# PF3D7_1368200 ABC transporter E family member 1, putative, Plasmodium falciparum

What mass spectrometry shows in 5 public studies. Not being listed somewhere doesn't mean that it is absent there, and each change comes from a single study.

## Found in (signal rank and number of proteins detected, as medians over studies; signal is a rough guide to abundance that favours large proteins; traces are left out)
- asexual blood stage (Plasmodium falciparum with Homo sapiens)	#780 of 5900 (1 study)
- cultured cells	#640 of 3800 (2 studies, 560 to 710)
- gametocytes	#1200 of 4300 (1 study)
- stage V gametocytes	#1000 of 2300 (1 study)
- cultured cells (Plasmodium falciparum with Homo sapiens)	#1100 of 2500 (1 study)